# Telomerase-binding protein EST1A (Smg6), Mus musculus

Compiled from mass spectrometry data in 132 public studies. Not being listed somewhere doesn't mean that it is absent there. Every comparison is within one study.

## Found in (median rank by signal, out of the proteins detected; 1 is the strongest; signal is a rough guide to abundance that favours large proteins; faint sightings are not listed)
embryo head; no. 1700 of 7400 (1 study)
ML-1 cells; no. 1700 of 7000 (1 study)
activated CD4+ T cells; no. 1400 of 4600 (2 studies, 1200 to 1700)
bone marrow inflammatory monocytes; no. 1900 of 6700 (1 study)
round spermatids; no. 1900 of 6100 (2 studies, 1600 to 2100)
B16-F10 cells; no. 2200 of 7400 (1 study)
B cells; no. 2100 of 6800 (2 studies, 880 to 3400)
naive CD4+ T cells; no. 1800 of 4500 (1 study)
kidney glomerulus; no. 2700 of 8800 (1 study)
Th2 cells; no. 2600 of 7200 (1 study)
testis; no. 2500 of 6600 (6 studies, 1900 to 4900)
Th17 cells; no. 2500 of 6000 (1 study)
spermatogonia; no. 2500 of 5900 (2 studies)
small intestine; no. 2700 of 6900 (1 study)
lymph node T cells; no. 2800 of 7000 (1 study)
glomeruli; no. 3500 of 9700 (1 study)
spermatocytes; no. 3000 of 7000 (1 study)
posterior presomitic mesoderm; no. 3100 of 7400 (1 study)
mast cells; no. 2900 of 6600 (1 study)
anterior presomitic mesoderm; no. 3200 of 7500 (1 study)
MH22a cells; no. 2900 of 6300 (1 study)
activated B cells; no. 3400 of 7800 (2 studies, 3300 to 3400)
pancreas; no. 3500 of 7900 (1 study)
neural stem cells; no. 3100 of 6200 (2 studies, 1800 to 4400)
preCFU-E bone marrow progenitors; no. 2600 of 4400 (1 study)
somites; no. 3400 of 7500 (1 study)
activated splenocytes; no. 2800 of 5000 (1 study)
CD4+ T cells; no. 3400 of 7100 (3 studies, 3200 to 4800)
blood progenitor cells; no. 3700 of 8300 (1 study)
striatum; no. 3400 of 7000 (2 studies, 3100 to 3700)
mini-oocytes; no. 3300 of 6000 (1 study)
head; no. 3200 of 5800 (1 study)
brain; no. 4100 of 9400 (3 studies, 3400 to 4500)
midbrain; no. 3000 of 5100 (1 study)
glomerulus; no. 3700 of 7400 (2 studies, 1900 to 5500)
bone marrow; no. 3800 of 7600 (2 studies, 3400 to 4200)
spleen B cells; no. 3300 of 5900 (2 studies, 3100 to 3600)
Hepa 1-6 cells; no. 3800 of 7800 (1 study)
embryo; no. 3300 of 5700 (1 study)
preMegE bone marrow progenitors; no. 2800 of 4200 (1 study)
embryonic stem cells; no. 3300 of 5500 (14 studies, middle half 2900 to 3400)
kidney; no. 3500 of 5900 (4 studies, 3300 to 4800)
T cells; no. 3900 of 7400 (1 study)
retina; no. 3900 of 7300 (1 study)
gastruloids; no. 3300 of 5000 (1 study)
neocortex; no. 3300 of 5100 (1 study)
liver; no. 3900 of 6800 (10 studies, middle half 3400 to 4200)
embryonic fibroblasts; no. 3900 of 6900 (9 studies, middle half 3600 to 4400)
CD8+ T cells; no. 3900 of 6700 (6 studies, 2300 to 5400)
cerebral cortex; no. 4400 of 8600 (1 study)
muscle stem cells; no. 3900 of 6900 (1 study)
pluripotent stem cells; no. 4100 of 7000 (1 study)
forearm bone; no. 4000 of 6400 (1 study)
skin fibroblasts; no. 3700 of 5400 (1 study)
NIH-3T3 cells; no. 4000 of 6200 (2 studies, 3800 to 4300)
E0771 cells; no. 4000 of 6000 (1 study)
spleen; no. 4300 of 6600 (3 studies, 3300 to 4900)
forebrain; no. 4600 of 7600 (1 study)
cytotoxic T cells; no. 4400 of 6800 (2 studies, 4200 to 4500)
thymus; no. 4800 of 8000 (1 study)
bone marrow-derived macrophages; no. 4700 of 7000 (2 studies, 4100 to 5300)
hematopoietic progenitor cells; no. 4600 of 6600 (1 study)
stomach; no. 4900 of 7400 (2 studies, 4700 to 5100)
hepatoma cells; no. 5400 of 8600 (1 study)
spinal cord macrophages; no. 5400 of 8400 (1 study)
thalamus; no. 5600 of 8800 (1 study)
cortical neurons; no. 5500 of 8600 (1 study)
lung; no. 5600 of 8400 (3 studies, 4600 to 6200)
IMG microglial cells; no. 5600 of 8100 (1 study)

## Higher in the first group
epiblast-like cells differentiated for 48 h from mouse J1 embryonic stem cells vs naive mouse J1 embryonic stem cells cultured in 2i/LIF | epiblast-like cells (48 h differentiation) vs naive embryonic stem cells, both wild type | 1.6-fold (n=3)
mouse embryonic stem cell-derived gastruloids | 72 h vs 0 h | 1.5-fold (n=3)
mouse kidney medullary (KM) cells | ethanol vs untreated, in wild-type cells | quantified only in WT EtOH (n=3)
oocyte-like cells (mini-oocytes) induced in culture from mouse embryonic stem cells vs fully grown oocytes collected from ovaries of mice | 4F mini-oocytes (day 21) vs in vivo fully grown oocytes | 1.8-fold (n=3)
sorted blood reticulocytes of mice | Ube2h conditional knockout (Vav1-Cre) vs wild type | 1.3-fold (n=3)
sorted blood reticulocytes of mice | Maea conditional knockout (Vav1-Cre) vs wild type | 1.7-fold (n=2)

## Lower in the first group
sorted CD45-intermediate B220-intermediate IgM-negative pro- and pre-B cell precursors from bone marrow of mice | leukemia with homozygous mutant IL7R vs control pro/pre-B cells | 1.6-fold (n=3)
primary CD4+ T cells from mice transduced with an empty vector | CD3/CD28 activation for 48 h vs non-stimulated, empty vector | 1.7-fold (n=4)
EpCAM+ colonic epithelial cells sorted from distal colon of C57BL/6 mice | wild-type C. rodentium-attached cells (6 dpi) vs uninfected | 1.5-fold (n=3)
EpCAM+ colonic epithelial cells sorted from distal colon of C57BL/6 mice | CRM12 C. rodentium-attached cells (6 dpi) vs uninfected | 1.6-fold (n=3)
mouse embryonic fibroblasts and early iPSC colonies during reprogramming with Yamanaka factors | CYLD-deficient vs wild-type, day 4 of reprogramming | 1.5-fold (n=3)
mouse E14Tg2a embryonic stem cells | serum/LIF steady state vs 2iL ground state | 1.8-fold (n=3)
mouse E14Tg2a embryonic stem cells | 2iL to serum/LIF for 3 days vs 2iL | 1.6-fold (n=3)
primary hepatocytes isolated from liver of adult male C57BL/6NTac mice and 2D-cultured vs liver of adult male C57BL/6NTac mice | 24 h 2D culture of primary hepatocytes vs whole liver | quantified only in Liver (n=8)
testis of six-week-old male C57 mice | NHWD870 (4 mg/kg, 3 weeks) vs untreated | 1.3-fold (n=3)

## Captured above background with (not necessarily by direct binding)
cerebral cortex of E18.5 mouse embryos | anti-Menin pull-down vs control IgG pull-down | quantified only in Menin IP (n=2)
streptavidin pull-downs of biotinylated proteins from cultured mouse embryonic cortical neurons | Myc-BirA*-TRIM9 deltaRING pull-down vs Myc-BirA* alone | 8.3-fold (n=2)
streptavidin pull-downs of biotinylated proteins from cultured mouse embryonic cortical neurons | Myc-BirA*-TRIM67 deltaRING pull-down vs Myc-BirA* alone | 4.2-fold (n=2)
anti-FLAG pull-downs from Eif4a2-knockout mouse embryonic stem cells | FLAG-Eif4a2 isoform 1 pull-down vs empty FLAG vector | quantified only in Eif4a2 iso1 (n=3)
anti-FLAG pull-downs from Eif4a2-knockout mouse embryonic stem cells | FLAG-Eif4a2 PTC pull-down vs empty FLAG vector | quantified only in Eif4a2 PTC (n=3)
biotinylated proteins captured from hippocampal CA1 pyramidal neurons of mice | Homer1 intrabody-TurboID vs control TurboID | 6.1-fold (n=4)
co-immunoprecipitations from mouse N2A cells expressing HA-tagged human SFPQ variants or empty vector | wild-type SFPQ pull-down vs empty vector | 2.3-fold (n=4)
co-immunoprecipitations from mouse N2A cells expressing HA-tagged human SFPQ variants or empty vector | altSFPQ pull-down vs empty vector | 2.2-fold (n=4)
co-immunoprecipitations from mouse N2A cells expressing HA-tagged human SFPQ variants or empty vector | NLS-truncated SFPQ pull-down vs empty vector | 2.2-fold (n=4)
co-immunoprecipitations from mouse N2A cells expressing HA-tagged human SFPQ variants or empty vector | wild-type SFPQ pull-down vs empty vector, both under oxidative stress | 2.1-fold (n=4)

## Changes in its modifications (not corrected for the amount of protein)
S1168 phosphorylation (P61406): cultured hippocampal neurons from mouse embryos (DIV21) | high KCl (56 mM, 5 min) vs low KCl (5.6 mM, 5 min) | 2.3-fold higher (n=4)
S239 phosphorylation (P61406): mouse Ba/F3 pro-B cells expressing JAK2 | JAK2 V617F vs wild-type JAK2, both untreated | quantified only in V617F untreated (n=4)
S331 phosphorylation (P61406): quiescent primary lung fibroblasts from mice, grown to confluence in culture | 32 °C vs 37 °C, both in 350 mOsm/l medium | 1.8-fold lower (n=2)
S423 phosphorylation (P61406): 3T3-L1 adipocytes differentiated in culture from fibroblasts | insulin stimulation vs no insulin, both untreated | quantified only in control insulin (n=4)
S483 phosphorylation (P61406): Erk1-knockout, Erk2-null mouse embryonic stem cells expressing analogue-sensitive Erk2 Q103A and inducible cRAF-ErT2 | 4OHT induction of cRAF-ErT2 (2 h) vs non-induced, both with DMSO | 2.6-fold higher (n=3)
S483 phosphorylation (P61406): Erk1-knockout, Erk2-null mouse embryonic stem cells expressing analogue-sensitive Erk2 Q103A and inducible cRAF-ErT2 | 1-NM-PP1 vs DMSO pretreatment, both with 4OHT induction | 1.6-fold lower (n=3)
T478 and/or S483 phosphorylation (P61406): mouse embryonic stem cells (E14TG2a) differentiated towards epiblast-like cells | 30 min of epiblast-like cell induction vs untreated | quantified only in 30 min (n=4)